Grhl1 – Grainyhead-like protein 1 homolog in Mus musculus

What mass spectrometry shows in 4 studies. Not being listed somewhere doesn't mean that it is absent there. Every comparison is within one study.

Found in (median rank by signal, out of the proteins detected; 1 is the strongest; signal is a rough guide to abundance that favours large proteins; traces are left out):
- paw skin [#3600 of 6900 (2 studies, 3300 to 3900)]

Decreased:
- back skin of adult mice | imiquimod with vehicle gel vs vehicle gel only | 1.7-fold (n=6)

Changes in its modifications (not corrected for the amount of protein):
- S95 phosphorylation (Q921D9): mouse 3T3-L1 adipocytes differentiated in culture | dexamethasone vs untreated, both insulin-stimulated | 2.4-fold higher (n=4)
- T100 phosphorylation (Q921D9): mouse 3T3-L1 adipocytes differentiated in culture | dexamethasone vs untreated, both unstimulated | 3.9-fold higher (n=4)